# DPM3 Dolichol-phosphate mannosyltransferase subunit 3 in Homo sapiens (entries 1 to 224 of 449)

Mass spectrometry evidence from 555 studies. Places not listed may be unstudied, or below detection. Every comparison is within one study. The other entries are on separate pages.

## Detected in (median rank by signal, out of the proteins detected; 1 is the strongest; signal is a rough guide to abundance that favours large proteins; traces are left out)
telencephalic organoids [no. 410 of 5900 (1 study)]
amniotic fluid cells [no. 330 of 2700 (1 study)]
PSN1 cells [no. 890 of 8900 (1 study)]
HMEC-1 cells [no. 600 of 3300 (1 study)]
CD4+ CAR-T cells [no. 780 of 5100 (1 study)]
liver sinusoidal endothelial cells [no. 910 of 6800 (1 study)]
MFM223 and MDA-MB-231 cells [no. 960 of 6900 (1 study)]
hepatic stellate cells [no. 970 of 6400 (1 study)]
cultured cancer cells [no. 1100 of 8300 (1 study)]
OVCAR-3 cells [no. 1100 of 8700 (2 studies, 700 to 1600)]
SW480 cells [no. 1200 of 7900 (5 studies, 670 to 4700)]
differentiated neural progenitor cells [no. 1000 of 5900 (1 study)]
breast milk [no. 290 of 460 (1 study)]
rectal cancer [no. 880 of 4000 (1 study)]
temporal artery [no. 920 of 4200 (1 study)]
SK-MEL-2 cells [no. 1200 of 6600 (1 study)]
CD8+ CAR-T cells [no. 1200 of 6400 (1 study)]
BEAS-2B cells [no. 1100 of 5200 (2 studies, 460 to 1600)]
OV231 cells [no. 1400 of 7200 (1 study)]
Jurkat cells [no. 1400 of 7000 (8 studies, middle half 810 to 2700)]
glioblastoma primary cells [no. 970 of 3200 (1 study)]
neural stem cells [no. 1600 of 8400 (2 studies, 1200 to 2000)]
NCI-H23 cells [no. 1300 of 5400 (2 studies)]
EBC-1 cells [no. 1500 of 7100 (1 study)]
SK-N-BE(2)-C cells [no. 1200 of 4700 (1 study)]
T24 cells [no. 1400 of 6400 (2 studies, 1100 to 1800)]
SW1463 cells [no. 1700 of 8600 (1 study)]
A431 cells [no. 1600 of 7900 (3 studies, 790 to 4500)]
occipital artery [no. 1200 of 4200 (1 study)]
cholangiocytes [no. 1600 of 7500 (1 study)]
MCF10A cells [no. 1500 of 6300 (3 studies, 580 to 2200)]
SK-N-BE(2) cells [no. 1500 of 6600 (2 studies, 330 to 2700)]
pancreatic ductal adenocarcinoma xenograft (Homo sapiens with Mus musculus) [no. 1000 of 2800 (1 study)]
iPSC-derived midbrain dopaminergic neurons [no. 1600 of 6800 (2 studies, 690 to 2500)]
hepatocytes [no. 1300 of 4300 (4 studies, 980 to 1800)]
double-positive cells [no. 1500 of 5800 (1 study)]
neurons [no. 1500 of 5800 (1 study)]
RH36 cells [no. 1300 of 4300 (1 study)]
neural progenitor cells [no. 1600 of 6500 (2 studies, 620 to 2600)]
HSMM-C3 cells [no. 1300 of 4100 (1 study)]
U2OS cells [no. 1600 of 6400 (7 studies, 1200 to 4300)]
LS1034 cells [no. 1900 of 7900 (1 study)]
OV81.2 cells [no. 1800 of 7200 (1 study)]
leukemic stem/progenitor cells [no. 1900 of 7800 (1 study)]
HMy2.C1R cells [no. 1800 of 7700 (1 study)]
colorectal adenoma [no. 1500 of 5200 (2 studies)]
lung adenocarcinoma cells [no. 1800 of 7100 (2 studies, 1700 to 1800)]
LX-2 cells [no. 1800 of 7300 (2 studies, 1200 to 2400)]
sperm [no. 1500 of 5000 (4 studies, 990 to 3400)]
intrahepatic cholangiocarcinoma cell lines [no. 1100 of 2700 (1 study)]
NCI-H660 cells [no. 2100 of 9500 (1 study)]
SK-MEL-147 cells [no. 1900 of 8000 (1 study)]
bone marrow plasma cells [no. 1400 of 3900 (1 study)]
HEK293 Flp-In cells [no. 2000 of 8400 (1 study)]
cultured adipocytes [no. 1700 of 6000 (1 study)]
left ventricle myocardium [no. 1200 of 2800 (1 study)]
mobilized peripheral blood CD34+ cells [no. 2000 of 8300 (1 study)]
MV4-11 cells [no. 1800 of 6300 (6 studies, 470 to 3500)]
HT-29 cells [no. 2200 of 9400 (2 studies, 1100 to 3300)]
LN-18 cells [no. 1100 of 2300 (1 study)]
NBL-S cells [no. 1400 of 3900 (1 study)]
myotubes [no. 1600 of 4800 (1 study)]
SaOS-2 cells [no. 1700 of 5400 (2 studies, 990 to 2400)]
peripheral blood mononuclear cells [no. 1800 of 5900 (2 studies, 1000 to 2600)]
HaCaT cells [no. 2200 of 8400 (3 studies, 270 to 4800)]
endometrium [no. 1500 of 4000 (1 study)]
patient-derived glioblastoma cells [no. 1500 of 4100 (1 study)]
skin organoid epidermis [no. 2000 of 7100 (1 study)]
A375R cells [no. 1800 of 5600 (1 study)]
LS174T cells [no. 1900 of 6000 (1 study)]
MOLM-13 cells [no. 1900 of 5800 (3 studies, 1400 to 3400)]
Huh7 cells [no. 2100 of 7400 (9 studies, middle half 1100 to 3700)]
thyroid [no. 1100 of 2100 (2 studies, 920 to 1300)]
RD cells [no. 2200 of 7700 (2 studies, 2000 to 2400)]
NCI-H2030 cells [no. 2000 of 6200 (1 study)]
HT-1080 cells [no. 1800 of 5000 (5 studies, 1100 to 4500)]
hepatocyte-like cells [no. 1400 of 3300 (1 study)]
U-87 MG cells [no. 1800 of 4900 (2 studies, 1500 to 2100)]
blood [no. 1500 of 3400 (1 study)]
SCC61 cells [no. 1500 of 3300 (1 study)]
microglia [no. 2200 of 7200 (1 study)]
skin mast cells [no. 1400 of 2900 (1 study)]
NLF cells [no. 1500 of 3600 (1 study)]
CD4+ T cells [no. 2300 of 7700 (2 studies, 760 to 3800)]
OE33 cells [no. 1900 of 5500 (1 study)]
endothelial colony forming cells [no. 2400 of 8300 (1 study)]
Huh7 xenograft tumor (Homo sapiens with Mus musculus) [no. 1800 of 4400 (1 study)]
MCF-7 cells [no. 2200 of 6800 (14 studies, middle half 1500 to 3900)]
hepatocyte spheroids [no. 1600 of 3400 (2 studies, 1400 to 1700)]
iPSC-derived macrophages [no. 2200 of 6400 (2 studies, 1500 to 2900)]
primary hepatocytes [no. 2000 of 5400 (2 studies, 1800 to 2200)]
skull [no. 2000 of 5100 (1 study)]
THP-1 macrophages [no. 2100 of 5500 (4 studies, 1100 to 3400)]
QBI-293 cells [no. 2300 of 7000 (1 study)]
MelJuso cells [no. 1600 of 3400 (1 study)]
HPNE cells [no. 2000 of 4900 (1 study)]
pancreas [no. 1400 of 2600 (2 studies, 1400 to 1500)]
HEK293 cells [no. 2300 of 6800 (29 studies, middle half 1700 to 3100)]
interventricular septum [no. 2100 of 5400 (1 study)]
22Rv1 cells [no. 2100 of 5200 (5 studies, 570 to 3200)]
MEG-01 cells [no. 2500 of 7400 (1 study)]
EGI-1 cells [no. 2200 of 5800 (1 study)]
Capan-2 cells [no. 2000 of 4900 (1 study)]
A549 cells [no. 2500 of 7400 (14 studies, middle half 2000 to 3200)]
HUVEC [no. 2800 of 8900 (2 studies, 2400 to 3100)]
K562 cells [no. 2400 of 7000 (10 studies, middle half 2200 to 3000)]
enteroids [no. 2300 of 6300 (1 study)]
MM.1S cells [no. 2200 of 5400 (7 studies, 1400 to 4000)]
pelvis [no. 2200 of 5400 (1 study)]
high-grade glioma [no. 2000 of 4600 (1 study)]
granulosa cells [no. 1900 of 4000 (4 studies, 1300 to 2500)]
breast tumor [no. 2000 of 4700 (2 studies, 1800 to 2300)]
tonsil [no. 2100 of 5000 (1 study)]
chronic lymphocytic leukemia cells [no. 1900 of 4000 (2 studies, 1800 to 2000)]
T cells [no. 1700 of 3300 (4 studies, 540 to 1900)]
induced hepatocytes [no. 2300 of 5900 (1 study)]
ovarian tumor [no. 2500 of 7300 (3 studies, 2400 to 3800)]
SH-SY5Y cells [no. 2600 of 7500 (11 studies, middle half 2200 to 3600)]
HPAF-II cells [no. 2100 of 4900 (1 study)]
CuFi-5 cells [no. 1800 of 3700 (1 study)]
RKO cells [no. 2300 of 5600 (4 studies, 1600 to 3900)]
glioblastoma [no. 2400 of 6400 (3 studies, 2400 to 3200)]
pancreatic islets [no. 2100 of 4700 (1 study)]
patient-derived tumoroids [no. 2500 of 6600 (1 study)]
SK-MEL-28 cells [no. 2600 of 7000 (2 studies, 1800 to 3300)]
Kasumi-1 cells [no. 2200 of 5200 (2 studies, 1800 to 2700)]
liver endothelial cells [no. 2800 of 8400 (1 study)]
HepG2 cells [no. 2400 of 5800 (15 studies, middle half 1900 to 3300)]
aortic valve [no. 1900 of 3800 (1 study)]
T-REx-293 cells [no. 2900 of 8900 (1 study)]
AGS cells [no. 2200 of 5300 (3 studies, 2200 to 3300)]
monocyte-derived macrophages [no. 2400 of 5700 (6 studies, 1500 to 2800)]
iPSC-derived cardiomyocytes [no. 2500 of 6500 (3 studies, 1300 to 4500)]
SUM159PT cells [no. 2500 of 6400 (3 studies, 1100 to 4700)]
MDA-MB-231 cells [no. 2200 of 4900 (13 studies, middle half 1600 to 3300)]
H1299 cells [no. 2700 of 7300 (3 studies, 2000 to 2700)]
prostate cancer organoids [no. 2700 of 7100 (1 study)]
MDA-MB-468 cells [no. 3300 of 11000 (1 study)]
anterior lens capsule [no. 2400 of 5500 (1 study)]
brain microvascular endothelial cells [no. 2200 of 4700 (4 studies, 1600 to 2600)]
H4 neuroglioma cells [no. 1900 of 3500 (1 study)]
DAOY cells [no. 2700 of 7000 (1 study)]
THP-1 cells (Homo sapiens with Mycobacterium marinum) [no. 1800 of 3100 (1 study)]
NCI-H292 cells [no. 2500 of 6000 (1 study)]
adipose tissue mast cells [no. 1800 of 3000 (1 study)]
blood outgrowth endothelial cells [no. 3000 of 8300 (1 study)]
vertebra [no. 2500 of 5700 (1 study)]
A375 cells [no. 2500 of 6100 (9 studies, middle half 1400 to 2700)]
A549-ACE2 cells (Homo sapiens with Severe acute respiratory syndrome-related coronavirus) [no. 2500 of 5700 (1 study)]
HEL cells [no. 2400 of 5500 (1 study)]
WaGa cells (Homo sapiens with Merkel cell polyomavirus) [no. 2100 of 4000 (1 study)]
PANC-1 cells [no. 3000 of 8200 (2 studies)]
bone marrow mesenchymal stromal cells [no. 2300 of 4800 (2 studies, 1600 to 2900)]
Flp-In T-REx 293 cells [no. 3000 of 8300 (1 study)]
liver [no. 2300 of 4900 (12 studies, middle half 1800 to 2900)]
cardiac microtissue [no. 1900 of 3300 (1 study)]
epithelial cells [no. 1800 of 2900 (1 study)]
SK-OV-3 cells [no. 2300 of 4800 (1 study)]
stratum corneum [no. 2000 of 3500 (1 study)]
HAP1 cells [no. 3100 of 8600 (3 studies, 2900 to 6100)]
skin [no. 2200 of 4400 (2 studies, 2200 to 2300)]
lymphoma cell lines [no. 3200 of 9100 (1 study)]
iris [no. 1800 of 2800 (1 study)]
craniopharyngioma [no. 2000 of 3600 (1 study)]
LPS141 cells [no. 2800 of 6600 (1 study)]
pancreatic neuroendocrine neoplasm [no. 2800 of 7000 (1 study)]
hepatic progenitor cells [no. 2000 of 3400 (1 study)]
induced pluripotent stem cells [no. 3000 of 7900 (7 studies, 1500 to 5500)]
HFF-1 cells [no. 2500 of 5400 (3 studies, 2300 to 3100)]
cardiac endothelial cells [no. 3200 of 8400 (1 study)]
OPM-2 cells [no. 3100 of 8100 (1 study)]
SK-N-SH cells (Homo sapiens with Japanese encephalitis virus) [no. 2000 of 3200 (1 study)]
SK-N-SH cells (Homo sapiens with West Nile virus) [no. 2000 of 3200 (1 study)]
glioma stem cells [no. 3200 of 8500 (2 studies, 2700 to 3800)]
pluripotent stem cells [no. 2600 of 5600 (1 study)]
alveolar type 2 epithelial cells [no. 1800 of 2600 (1 study)]
liver spheroids [no. 2700 of 5900 (1 study)]
GAMG cells [no. 3000 of 7400 (1 study)]
THP-1 cells [no. 2800 of 6100 (7 studies, 610 to 4300)]
kidney endothelial cells [no. 3300 of 8500 (1 study)]
PEO1 cells [no. 2800 of 6300 (1 study)]
melanoma cells [no. 2800 of 6100 (2 studies, 1800 to 3800)]
RPTEC/TERT1 cells [no. 2300 of 4000 (1 study)]
HEK293A cells [no. 2400 of 4400 (1 study)]
OVCAR-8 cells [no. 2800 of 6000 (1 study)]
brain endothelial cells [no. 3300 of 8500 (1 study)]
SK-N-SH cells [no. 2100 of 3300 (1 study)]
MIA PaCa-2 cells [no. 2700 of 5600 (6 studies, 1500 to 4300)]
AMO-1 cells [no. 2600 of 5300 (1 study)]
iPSC-derived cardiac cells [no. 3000 of 6800 (1 study)]
MKL-1 cells (Homo sapiens with Merkel cell polyomavirus) [no. 2300 of 3900 (1 study)]
peripheral blood AML blasts [no. 2700 of 5500 (1 study)]
synovial fibroblasts [no. 2800 of 6000 (1 study)]
lung tumor [no. 3000 of 6800 (2 studies, 2800 to 3200)]
aortic endothelial cells [no. 2900 of 6100 (2 studies, 2500 to 3200)]
ML-2 cells [no. 2800 of 5800 (1 study)]
skin fibroblasts [no. 2500 of 4500 (5 studies, 2300 to 4800)]
lung [no. 3100 of 7300 (4 studies, 1800 to 5500)]
pancreatic stellate cells [no. 2400 of 4200 (1 study)]
dermal fibroblasts [no. 2800 of 5800 (3 studies, 900 to 2800)]
lung endothelial cells [no. 3400 of 8500 (1 study)]
intestinal organoid monolayers (Homo sapiens with microbial community) [no. 2900 of 6300 (1 study)]
PC-3 cells [no. 3200 of 7500 (5 studies, 2400 to 4000)]
DU145 cells [no. 2900 of 6200 (2 studies, 2600 to 3200)]
cardiac organoids [no. 2600 of 5000 (2 studies, 1800 to 3400)]
colon mucosa [no. 2600 of 4600 (2 studies, 2500 to 2600)]
HL-60 cells [no. 2800 of 5500 (2 studies, 2400 to 3200)]
head and neck squamous cell carcinoma tumor [no. 3600 of 9200 (1 study)]
SW48 cells [no. 2200 of 3400 (1 study)]
UM-UC-3 cells [no. 2700 of 5200 (1 study)]
cerebral organoids [no. 3300 of 7500 (3 studies, 2100 to 4900)]
A549-ACE2 cells [no. 2800 of 5400 (2 studies)]
induced regulatory T cells [no. 2300 of 3500 (1 study)]
A549-ACE2 cells (Homo sapiens with Severe acute respiratory syndrome coronavirus 2) [no. 2800 of 5400 (2 studies, 2800 to 2900)]
naive pluripotent stem cells [no. 2500 of 4300 (1 study)]
bronchial epithelial cells [no. 2600 of 4600 (2 studies, 1700 to 3500)]
OECM-1 cells [no. 3200 of 6700 (1 study)]
U251 cells [no. 2900 of 5400 (3 studies, 2300 to 3300)]
hESC-derived organoids [no. 3300 of 7200 (1 study)]
H460 cells [no. 3200 of 6500 (1 study)]
HEK293T cells [no. 3100 of 6300 (16 studies, middle half 2200 to 3700)]
AC16 cells [no. 3200 of 6500 (2 studies, 1800 to 4500)]
HCT116 cells [no. 3000 of 6000 (17 studies, middle half 2200 to 4100)]
H441 cells [no. 3400 of 7600 (3 studies, 1400 to 3800)]